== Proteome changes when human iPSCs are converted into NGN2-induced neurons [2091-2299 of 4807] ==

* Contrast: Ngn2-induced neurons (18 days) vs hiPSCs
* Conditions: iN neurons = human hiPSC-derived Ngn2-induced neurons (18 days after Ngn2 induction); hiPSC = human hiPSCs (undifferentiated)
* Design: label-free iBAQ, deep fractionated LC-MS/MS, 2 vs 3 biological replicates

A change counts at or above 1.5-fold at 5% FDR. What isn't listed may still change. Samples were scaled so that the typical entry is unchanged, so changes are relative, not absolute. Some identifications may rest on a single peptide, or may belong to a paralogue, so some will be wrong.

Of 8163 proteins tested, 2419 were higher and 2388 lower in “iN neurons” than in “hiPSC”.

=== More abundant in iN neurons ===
Phosphofurin acidic cluster sorting protein 1 (PACS1): 5.9-fold, 2/2 agree; Inactive hydroxysteroid dehydrogenase-like protein 1 (HSDL1): 5.9-fold, 2/2 agree; Microtubule cross-linking factor 2 (MTCL2): 5.9-fold, 2/2 agree; Cyclin-dependent kinase 4 inhibitor C (CDKN2C): 5.9-fold, 2/2 agree; Non-histone chromosomal protein HMG-14 (HMGN1): 5.9-fold, 2/2 agree; Transient receptor potential cation channel subfamily V member 2 (TRPV2): 5.9-fold, 2/2 agree; TBC1 domain family member 12 (TBC1D12): 5.9-fold, 2/2 agree; Nucleolar protein 3 (NOL3): 5.9-fold, 2/2 agree; Golgi integral membrane protein 4 (GOLIM4): 5.9-fold, 2/2 agree; Ras GTPase-activating protein 3 (RASA3): 5.9-fold, 2/2 agree; Vezatin (VEZT): 5.9-fold, 2/2 agree; Ganglioside-induced differentiation-associated protein 1 (GDAP1): 5.9-fold, 2/2 agree; Transcription factor Sp4 (SP4): 5.9-fold, 2/2 agree; Neutral cholesterol ester hydrolase 1 (NCEH1): 5.8-fold, 2/2 agree; Ras-related GTP-binding protein C (RRAGC): 5.8-fold, 2/2 agree; Kelch-like protein 42 (KLHL42): 5.8-fold, 2/2 agree; Glycogen phosphorylase, liver form (PYGL): 5.8-fold, 2/2 agree; Mitogen-activated protein kinase 8 (MAPK8): 5.8-fold, 2/2 agree; ADP-ribosylation factor-like protein 8B (ARL8B): 5.8-fold, 2/2 agree; Nuclease EXOG, mitochondrial (EXOG): 5.8-fold, 2/2 agree; CAP-Gly domain-containing linker protein 2 (CLIP2): 5.8-fold, 2/2 agree; F-box/WD repeat-containing protein 9 (FBXW9): 5.8-fold, 2/2 agree; Plasma membrane calcium-transporting ATPase 1 (ATP2B1): 5.8-fold, 2/2 agree; Zinc transporter SLC39A7 (SLC39A7): 5.8-fold, 2/2 agree; F-box/WD repeat-containing protein 5 (FBXW5): 5.8-fold, 2/2 agree; Sphingosine kinase 2 (SPHK2): 5.8-fold, 2/2 agree.
ATP-binding cassette sub-family C member 10 (ABCC10): 5.8-fold, 2/2 agree; Katanin p60 ATPase-containing subunit A-like 1 (KATNAL1): 5.8-fold, 2/2 agree; Adenylate kinase isoenzyme 5 (AK5): 5.7-fold, 2/2 agree; Echinoderm microtubule-associated protein-like 1 (EML1): 5.7-fold, 2/2 agree; Neuroserpin (SERPINI1): 5.7-fold, 2/2 agree; Ran-binding protein 6 (RANBP6): 5.7-fold, 2/2 agree; Lipoprotein lipase (LPL): 5.7-fold, 2/2 agree; Prostaglandin F2 receptor negative regulator (PTGFRN): 5.7-fold, 2/2 agree; AF4/FMR2 family member 4 (AFF4): 5.7-fold, 2/2 agree; Polyglutamylase complex subunit TTLL1 (TTLL1): 5.7-fold, 2/2 agree; Carbonic anhydrase 2 (CA2): 5.7-fold, 2/2 agree; Guanine nucleotide-binding protein subunit alpha-13 (GNA13): 5.7-fold, 2/2 agree; 1-phosphatidylinositol 4,5-bisphosphate phosphodiesterase delta-1 (PLCD1): 5.7-fold, 2/2 agree; Coronin-7 (CORO7): 5.7-fold, 2/2 agree; DnaJ homolog subfamily C member 5 (DNAJC5): 5.7-fold, 2/2 agree; Xylulose kinase (XYLB): 5.7-fold, 2/2 agree; E3 ubiquitin-protein ligase MGRN1 (MGRN1): 5.7-fold, 2/2 agree; Tyrosine-protein phosphatase non-receptor type 5 (PTPN5): 5.7-fold, 2/2 agree; Ectonucleoside triphosphate diphosphohydrolase 6 (ENTPD6): 5.7-fold, 2/2 agree; Charged multivesicular body protein 3 (CHMP3): 5.6-fold, 2/2 agree; Metabotropic glutamate receptor 2 (GRM2): 5.6-fold, 2/2 agree; Glycerol kinase (GK): 5.6-fold, 2/2 agree; Guanine nucleotide-binding protein G(s) subunit alpha isoforms XLas (GNAS): 5.6-fold, 2/2 agree; Retinol dehydrogenase 13 (RDH13): 5.6-fold, 2/2 agree; Rab-like protein 6 (RABL6): 5.6-fold, 2/2 agree; 1-phosphatidylinositol 4,5-bisphosphate phosphodiesterase beta-4 (PLCB4): 5.6-fold, 2/2 agree.
Inactive ADP-ribosyltransferase ARH2 (ADPRHL1): 5.6-fold, 2/2 agree; Supervillin (SVIL): 5.6-fold, 2/2 agree; Tripartite motif-containing protein 46 (TRIM46): 5.6-fold, 2/2 agree; Leucine-rich repeat and fibronectin type-III domain-containing protein 2 (LRFN2): 5.6-fold, 2/2 agree; Lysine-specific histone demethylase 2 (KDM1B): 5.6-fold, 2/2 agree; Histone deacetylase complex subunit SAP30L (SAP30L): 5.6-fold, 2/2 agree; Acyl-coenzyme A diphosphatase FITM2 (FITM2): 5.6-fold, 2/2 agree; Nuclear receptor coactivator 7 (NCOA7): 5.6-fold, 2/2 agree; Protein unc-13 homolog B (UNC13B): 5.6-fold, 2/2 agree; Inositol polyphosphate-5-phosphatase A (INPP5A): 5.5-fold, 2/2 agree; Calmodulin-regulated spectrin-associated protein 1 (CAMSAP1): 5.5-fold, 2/2 agree; Neurofibromin (NF1): 5.5-fold, 2/2 agree; WD repeat-containing protein 81 (WDR81): 5.5-fold, 2/2 agree; Serine/threonine-protein kinase 32C (STK32C): 5.5-fold, 2/2 agree; Cadherin-24 (CDH24): 5.5-fold, 2/2 agree; Shootin-1 (SHTN1): 5.5-fold, 2/2 agree; Methylmalonic aciduria type A protein, mitochondrial (MMAA): 5.5-fold, 2/2 agree; Protocadherin-7 (PCDH7): 5.5-fold, 2/2 agree; GPI-N-acetylgalactosamine transferase PGAP4 (PGAP4): 5.5-fold, 2/2 agree; Beta-1,3-glucosyltransferase (B3GLCT): 5.4-fold, 2/2 agree; [F-actin]-monooxygenase MICAL3 (MICAL3): 5.4-fold, 2/2 agree; Vacuolar protein sorting-associated protein 37D (VPS37D): 5.4-fold, 2/2 agree; Integrin alpha-7 (ITGA7): 5.4-fold, 2/2 agree; Myristoylated alanine-rich C-kinase substrate (MARCKS): 5.4-fold, 2/2 agree; Plexin-A2 (PLXNA2): 5.4-fold, 2/2 agree; Kinesin heavy chain isoform 5A (KIF5A): 5.4-fold, 2/2 agree.
N-acetylglucosamine-6-sulfatase (GNS): 5.4-fold, 2/2 agree; Sorting nexin-4 (SNX4): 5.4-fold, 2/2 agree; Biglycan (BGN): 5.4-fold, 2/2 agree; MOB kinase activator 3A (MOB3A): 5.4-fold, 2/2 agree; cAMP-dependent protein kinase catalytic subunit alpha (PRKACA): 5.4-fold, 2/2 agree; Nesprin-1 (SYNE1): 5.4-fold, 2/2 agree; MAP kinase-activating death domain protein (MADD): 5.4-fold, 2/2 agree; Cullin-5 (CUL5): 5.4-fold, 2/2 agree; Protein spire homolog 1 (SPIRE1): 5.3-fold, 2/2 agree; Serine/threonine-protein kinase PAK 5 (PAK5): 5.3-fold, 2/2 agree; MICOS complex subunit MIC27 (APOOL): 5.3-fold, 2/2 agree; Serine/threonine-protein kinase SBK1 (SBK1): 5.3-fold, 2/2 agree; MICOS complex subunit MIC13 (MICOS13): 5.3-fold, 2/2 agree; Arylsulfatase D (ARSD): 5.3-fold, 2/2 agree; 3'(2'),5'-bisphosphate nucleotidase 1 (BPNT1): 5.3-fold, 2/2 agree; Protein THEM6 (THEM6): 5.3-fold, 2/2 agree; V-type proton ATPase catalytic subunit A (ATP6V1A): 5.3-fold, 2/2 agree; Guanine nucleotide-binding protein subunit beta-5 (GNB5): 5.3-fold, 2/2 agree; Glucosamine-6-phosphate deaminase 2 (GNPDA2): 5.3-fold, 2/2 agree; Formin-like protein 2 (FMNL2): 5.3-fold, 2/2 agree; Segment polarity protein dishevelled homolog DVL-1 (DVL1): 5.3-fold, 2/2 agree; Band 4.1-like protein 4A (EPB41L4A): 5.3-fold, 2/2 agree; Isocitrate dehydrogenase [NAD] subunit gamma, mitochondrial (IDH3G): 5.3-fold, 2/2 agree; Vam6/Vps39-like protein (VPS39): 5.2-fold, 2/2 agree; DNA excision repair protein ERCC-6 (ERCC6): 5.2-fold, 2/2 agree; Phosphatidylinositide phosphatase SAC2 (INPP5F): 5.2-fold, 2/2 agree.
FERM domain-containing protein 5 (FRMD5): 5.2-fold, 2/2 agree.

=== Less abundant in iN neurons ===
eIF-2-alpha kinase GCN2 (EIF2AK4): 3.9-fold, 2/2 agree; Phosducin-like protein 3 (PDCL3): 3.9-fold, 2/2 agree; PHD finger protein 23 (PHF23): 3.8-fold, 2/2 agree; SHC SH2 domain-binding protein 1 (SHCBP1): 3.8-fold, 2/2 agree; Condensin-2 complex subunit D3 (NCAPD3): 3.8-fold, 2/2 agree; Inositol 1,4,5-trisphosphate-gated calcium channel ITPR3 (ITPR3): 3.8-fold, 2/2 agree; Sideroflexin-2 (SFXN2): 3.8-fold, 2/2 agree; Aminoacylase-1 (ACY1): 3.8-fold, 2/2 agree; Histone RNA hairpin-binding protein (SLBP): 3.8-fold, 2/2 agree; Amidophosphoribosyltransferase (PPAT): 3.8-fold, 2/2 agree; Periplakin (PPL): 3.8-fold, 2/2 agree; Protein lin-9 homolog (LIN9): 3.8-fold, 2/2 agree; Fibulin-1 (FBLN1): 3.8-fold, 2/2 agree; Poly(A)-specific ribonuclease PARN (PARN): 3.8-fold, 2/2 agree; Mitochondrial import inner membrane translocase subunit Tim10 B (TIMM10B): 3.8-fold, 2/2 agree; U6 snRNA-associated Sm-like protein LSm7 (LSM7): 3.8-fold, 2/2 agree; Chloride intracellular channel protein 4 (CLIC4): 3.8-fold, 2/2 agree; F-box/LRR-repeat protein 12 (FBXL12): 3.8-fold, 2/2 agree; Negative elongation factor E (NELFE): 3.8-fold, 2/2 agree; Guanine nucleotide-binding protein-like 3-like protein (GNL3L): 3.8-fold, 2/2 agree; Exosome RNA helicase MTR4 (MTREX): 3.8-fold, 2/2 agree; Nuclear receptor 2C2-associated protein (NR2C2AP): 3.8-fold, 2/2 agree.
Probable ATP-dependent RNA helicase DDX49 (DDX49): 3.8-fold, 2/2 agree; Mitochondrial import inner membrane translocase subunit Tim23 (TIMM23): 3.8-fold, 2/2 agree; tRNA (cytidine(32)/guanosine(34)-2'-O)-methyltransferase (FTSJ1): 3.8-fold, 2/2 agree; AT-rich interactive domain-containing protein 3B (ARID3B): 3.8-fold, 2/2 agree; ADP-ribose glycohydrolase OARD1 (OARD1): 3.8-fold, 2/2 agree; Ras-related protein Rab-13 (RAB13): 3.8-fold, 2/2 agree; Galactose mutarotase (GALM): 3.7-fold, 2/2 agree; Actin-related protein 2/3 complex subunit 1B (ARPC1B): 3.7-fold, 2/2 agree; Pigment epithelium-derived factor (SERPINF1): 3.7-fold, 2/2 agree; RecQ-like DNA helicase BLM (BLM): 3.7-fold, 2/2 agree; GTPase Era, mitochondrial (ERAL1): 3.7-fold, 2/2 agree; DNA/RNA-binding protein KIN17 (KIN): 3.7-fold, 2/2 agree; Zinc finger protein 480 (ZNF480): 3.7-fold, 2/2 agree; Derlin-2 (DERL2): 3.7-fold, 2/2 agree; Protein RRP5 homolog (PDCD11): 3.7-fold, 2/2 agree; DNA repair protein XRCC3 (XRCC3): 3.7-fold, 2/2 agree; Diphthine methyl ester synthase (DPH5): 3.7-fold, 2/2 agree; Transcription intermediary factor 1-beta (TRIM28): 3.7-fold, 2/2 agree; Transcription initiation factor TFIID subunit 7 (TAF7): 3.7-fold, 2/2 agree; AN1-type zinc finger protein 5 (ZFAND5): 3.7-fold, 2/2 agree; Ribonucleoside-diphosphate reductase large subunit (RRM1): 3.7-fold, 2/2 agree; Nucleoside diphosphate kinase, mitochondrial (NME4): 3.7-fold, 2/2 agree.
Mediator of RNA polymerase II transcription subunit 4 (MED4): 3.7-fold, 2/2 agree; S-phase kinase-associated protein 2 (SKP2): 3.7-fold, 2/2 agree; Histone-lysine N-methyltransferase SUV39H1 (SUV39H1): 3.7-fold, 2/2 agree; Structural maintenance of chromosomes protein 2 (SMC2): 3.7-fold, 2/2 agree; ADP-sugar pyrophosphatase (NUDT5): 3.7-fold, 2/2 agree; Tetratricopeptide repeat protein 1 (TTC1): 3.7-fold, 2/2 agree; Pseudouridylate synthase RPUSD2 (RPUSD2): 3.7-fold, 2/2 agree; Guanine nucleotide-binding protein-like 3 (GNL3): 3.7-fold, 2/2 agree; Eukaryotic translation initiation factor 3 subunit L (EIF3L): 3.7-fold, 2/2 agree; BMP-2-inducible protein kinase (BMP2K): 3.7-fold, 2/2 agree; Calcium homeostasis endoplasmic reticulum protein (CHERP): 3.7-fold, 2/2 agree; Small ribosomal subunit protein mS37 (CHCHD1): 3.7-fold, 2/2 agree; Sulfhydryl oxidase 1 (QSOX1): 3.7-fold, 2/2 agree; Replication factor C subunit 1 (RFC1): 3.7-fold, 2/2 agree; BRCA1-A complex subunit Abraxas 1 (ABRAXAS1): 3.7-fold, 2/2 agree; Protein MMS22-like (MMS22L): 3.7-fold, 2/2 agree; All trans-polyprenyl-diphosphate synthase PDSS2 (PDSS2): 3.6-fold, 2/2 agree; EH domain-containing protein 4 (EHD4): 3.6-fold, 2/2 agree; Myosin light polypeptide 6 (MYL6): 3.6-fold, 2/2 agree; Acylamino-acid-releasing enzyme (APEH): 3.6-fold, 2/2 agree; Unconventional myosin-Ie (MYO1E): 3.6-fold, 2/2 agree; Heat shock protein 75 kDa, mitochondrial (TRAP1): 3.6-fold, 2/2 agree.
snRNA-activating protein complex subunit 4 (SNAPC4): 3.6-fold, 2/2 agree; Protein PBDC1 (PBDC1): 3.6-fold, 2/2 agree; 3'-5' RNA helicase YTHDC2 (YTHDC2): 3.6-fold, 2/2 agree; Beta-citrylglutamate synthase B (RIMKLB): 3.6-fold, 2/2 agree; C-1-tetrahydrofolate synthase, cytoplasmic (MTHFD1): 3.6-fold, 2/2 agree; SWI/SNF-related matrix-associated actin-dependent regulator of chromatin subfamily D member 2 (SMARCD2): 3.6-fold, 2/2 agree; Dynein axonemal assembly factor 5 (DNAAF5): 3.6-fold, 2/2 agree; Zinc finger protein 48 (ZNF48): 3.6-fold, 2/2 agree; Heat shock protein HSP 90-beta (HSP90AB1): 3.6-fold, 2/2 agree; WD repeat-containing protein 36 (WDR36): 3.6-fold, 2/2 agree; Nucleolar complex protein 4 homolog (NOC4L): 3.6-fold, 2/2 agree; Kelch-like protein 7 (KLHL7): 3.6-fold, 2/2 agree; Melanotransferrin (MELTF): 3.6-fold, 2/2 agree; E3 ubiquitin-protein ligase RNF181 (RNF181): 3.6-fold, 2/2 agree; Transcription initiation factor IIE subunit beta (GTF2E2): 3.6-fold, 2/2 agree; PEST proteolytic signal-containing nuclear protein (PCNP): 3.6-fold, 2/2 agree; E3 ubiquitin-protein ligase RFWD3 (RFWD3): 3.6-fold, 2/2 agree; Pseudouridylate synthase 1 homolog (PUS1): 3.6-fold, 2/2 agree; CCN family member 1 (CCN1): 3.6-fold, 2/2 agree; Probable ATP-dependent RNA helicase DDX10 (DDX10): 3.6-fold, 2/2 agree; Metalloproteinase inhibitor 1 (TIMP1): 3.6-fold, 2/2 agree; Probable serine carboxypeptidase CPVL (CPVL): 3.6-fold, 2/2 agree.
Pescadillo homolog (PES1): 3.6-fold, 2/2 agree; U3 small nucleolar ribonucleoprotein protein IMP4 (IMP4): 3.6-fold, 2/2 agree; Zinc finger protein OZF (ZNF146): 3.6-fold, 2/2 agree; SERPINE1 mRNA-binding protein 1 (SERBP1): 3.6-fold, 2/2 agree; Eukaryotic translation initiation factor 3 subunit K (EIF3K): 3.6-fold, 2/2 agree; Receptor-type tyrosine-protein phosphatase kappa (PTPRK): 3.5-fold, 2/2 agree; PAX-interacting protein 1 (PAXIP1): 3.5-fold, 2/2 agree; Tax1-binding protein 3 (TAX1BP3): 3.5-fold, 2/2 agree; Bifunctional purine biosynthesis protein ATIC (ATIC): 3.5-fold, 2/2 agree; tRNA endonuclease ANKZF1 (ANKZF1): 3.5-fold, 2/2 agree; Ras-related protein Rab-43 (RAB43): 3.5-fold, 2/2 agree; Eukaryotic translation initiation factor 5A-1 (EIF5A): 3.5-fold, 2/2 agree; Transducin beta-like protein 3 (TBL3): 3.5-fold, 2/2 agree; Upstream stimulatory factor 1 (USF1): 3.5-fold, 2/2 agree; Protein Niban 1 (NIBAN1): 3.5-fold, 2/2 agree; Choline transporter-like protein 1 (SLC44A1): 3.5-fold, 2/2 agree.